Homo sapiens COL5A3 Collagen alpha-3(V) chain

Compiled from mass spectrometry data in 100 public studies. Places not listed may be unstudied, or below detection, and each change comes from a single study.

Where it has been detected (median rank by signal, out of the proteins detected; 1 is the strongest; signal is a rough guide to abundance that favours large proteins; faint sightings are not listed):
subcutaneous adipose tissue  #300 of 3900 (3 studies, 180 to 1200)
metastatic pancreatic ductal adenocarcinoma tumor  #650 of 7000 (1 study)
thoracic aorta  #900 of 6800 (1 study)
breast lobules  #350 of 900 (1 study)
heart  #920 of 4300 (2 studies, 600 to 1200)
urine  #500 of 1300 (8 studies, middle half 440 to 560)
midbrain organoids  #1200 of 6300 (1 study)
chorionic villus  #390 of 680 (1 study)
breast  #1200 of 5900 (3 studies, 180 to 2800)
skeletal muscle  #770 of 2400 (7 studies, 410 to 1600)
visceral adipose tissue  #750 of 2300 (1 study)
left ventricle myocardium  #950 of 2800 (1 study)
skeletal muscle fibers  #880 of 2200 (5 studies, 430 to 1600)
mesenchymal stem cells  #1500 of 6300 (1 study)
skin  #1300 of 4200 (4 studies, 790 to 1900)
interventricular septum  #1500 of 5400 (1 study)
alveoli  #840 of 1400 (1 study)
lung  #1300 of 3100 (3 studies, 140 to 4900)
myocardium  #1900 of 6000 (1 study)
amniotic fluid  #1000 of 1800 (1 study)
colon  #1800 of 4800 (3 studies, 970 to 3200)
carotid atherosclerotic plaque  #1900 of 4400 (1 study)
head and neck squamous cell carcinoma tumor  #2800 of 9200 (1 study)
tumor  #2400 of 6200 (1 study)
alveolar type 2 epithelial cells  #1600 of 2600 (1 study)
fibroblastic foci  #1600 of 2700 (1 study)
liver  #2700 of 6600 (2 studies, 1900 to 3400)
fibroblasts (Homo sapiens with Murine respirovirus)  #2900 of 7300 (1 study)
high-grade glioma  #2300 of 4600 (1 study)
fibroblasts  #3000 of 7300 (1 study)
left ventricle  #2700 of 5800 (2 studies, 1600 to 3800)
placental villi  #2100 of 3200 (1 study)
right atrial appendage  #2400 of 3900 (1 study)
pancreatic neuroendocrine neoplasm  #3500 of 7000 (1 study)
cultured adipocytes  #3300 of 6000 (1 study)
skin fibroblasts  #2800 of 4100 (1 study)
MD55A3 cells  #3800 of 7700 (1 study)
ovarian tumor  #3600 of 6400 (1 study)
synovial membrane  #4200 of 7000 (1 study)
colon organoids  #4200 of 6800 (1 study)
liver metastasis  #4300 of 7000 (1 study)
pancreas  #4100 of 6400 (1 study)
melanoma  #4400 of 7300 (1 study)
pancreatic tumor  #4600 of 7600 (1 study)
colorectal tumor  #5200 of 10000 (1 study)
HFFF-TERT fibroblasts (Homo sapiens with human cytomegalovirus)  #4700 of 7300 (1 study)
medulloblastoma  #5000 of 8200 (1 study)
medulloblastoma tumor  #5100 of 8300 (1 study)
SH-SY5Y cells  #5300 of 8700 (1 study)
KCNR cells  #5400 of 8700 (1 study)
MAST109 cells  #5500 of 8700 (1 study)
Mast97 cells  #5500 of 8700 (1 study)

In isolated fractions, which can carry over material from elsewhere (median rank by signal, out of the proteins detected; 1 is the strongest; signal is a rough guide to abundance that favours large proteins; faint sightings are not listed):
adipocytes, culture medium  #35 of 1600 (1 study)
stem cells from human exfoliated deciduous teeth, culture medium  #85 of 2100 (1 study)
bone marrow mesenchymal stromal cells, culture medium  #160 of 1900 (1 study)
dental pulp stem cells, culture medium  #260 of 2300 (1 study)
lung, insoluble fraction  #210 of 1400 (1 study)
adipocytes, mitochondria  #340 of 2000 (1 study)
adipose-derived mesenchymal stromal cells, culture medium  #480 of 3700 (2 studies, 220 to 740)
pancreatic stellate cells, culture medium  #310 of 1100 (1 study)
mesenchymal stromal cells, extracellular vesicles  #470 of 2200 (1 study)
foreskin fibroblasts, cytoplasm  #1100 of 5900 (1 study)
ASC52telo cells, extracellular vesicles  #930 of 3700 (1 study)

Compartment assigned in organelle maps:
endoplasmic reticulum (UniProt gives secreted and extracellular space)  SGBS adipocytes
cytosol (UniProt gives secreted and extracellular space)  SGBS preadipocytes

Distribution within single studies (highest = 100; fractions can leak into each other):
MDA-MB-157 cells 100, SUM149PT cells 25, HCC1143 cells 16, HCC38 cells 15, down to T47D cells 12
SK-MEL-3 cells 100, SH-4 cells 64, G-361 cells 61, RPMI-7951 cells 57, down to SK-MEL-1 cells 30

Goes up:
osteogenic induction for 14 days vs growth medium (day 0), mock control cells — human ASC/TERT1 adipose-derived mesenchymal stem cells carrying an empty vector — quantified only in mock day 14 (n=3)
CD44 siRNA knockdown vs control — human Hs578T breast cancer cells — 2.7× (n=3)
day 1 vs day 0 of neuronal differentiation — H9 human embryonic stem cells differentiating into induced neurons by NGN2 induction — 2.9× (n=2)
day 2 vs day 0 of neuronal differentiation — H9 human embryonic stem cells differentiating into induced neurons by NGN2 induction — 7.9× (n=2)
day 4 vs day 0 of neuronal differentiation — H9 human embryonic stem cells differentiating into induced neurons by NGN2 induction — 9.9× (n=2)
day 6 vs day 0 of neuronal differentiation — H9 human embryonic stem cells differentiating into induced neurons by NGN2 induction — 5.8× (n=2); this study has 3 more such comparisons
aortic valve stenosis vs mitral valve regurgitation — left ventricular myocardial tissue of human adults — 2.5× (n=17)
10 µM TCBPS vs DMSO (8 days) — in vitro differentiated human SGBS adipocytes — 1.7× (n=4)

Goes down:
triple-negative breast tumor vs matched adjacent non-tumor tissue — surgically resected breast tissue from patients with triple-negative breast cancer — 2.4× (n=9)
vaccinia virus 12 h vs 18 h mock — human HFFF-TERT fibroblasts — 2.5× (n=3)
vaccinia virus vs mock, both with AraC for 6 h — human HFFF-TERT fibroblasts — 1.3× (n=3)
iPSC 201B7 vs parental dermal fibroblasts — human induced pluripotent stem cells 201B7 vs human dermal fibroblasts HDF1388 in culture — quantified only in Fibroblasts (n=3)
10 µM TBBPA vs DMSO (8 days) — in vitro differentiated human SGBS adipocytes — 2.8× (n=4)
10 µM TCBPA vs DMSO (8 days) — in vitro differentiated human SGBS adipocytes — 2.3× (n=4)
7 days after wounding vs 1 day after wounding — full-thickness skin biopsies from leg wounds of healthy older adults — 1.5× (n=14)
CKD stage 3 vs healthy controls — urine of adult people — 4× (n=6)
pulmonary tuberculosis vs lung cancer — urine of adult people — 3.3× (n=15)
reconditioning with whole blood vs decellularized — tissue-engineered human veins — 1.5× (n=15)

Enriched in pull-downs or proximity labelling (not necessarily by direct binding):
nanoparticle set A enrichment vs no nanoparticles — human cerebrospinal fluid peptides in the flow-through of mixed-mode anion exchange glycopeptide enrichment — quantified only in Nanoparticle A (n=2)
guanidine-extracted ECM-enriched fraction vs tissue lysis buffer soluble fraction — engineered vascular tissues (fibrin-based 3D hydrogels) from primary human aortic smooth muscle cells, deglycosylated — 5× (n=7)

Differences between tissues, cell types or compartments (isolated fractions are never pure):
CAF secretome vs colorectal cancer cell secretome — Homo sapiens culture medium — 2.7× higher (n=9)
tumor cell compartment vs stroma compartment, primary tumor — Homo sapiens — 7.5× lower (n=12)
visceral vs subcutaneous adipose tissue — Homo sapiens — 3.5× lower (n=32)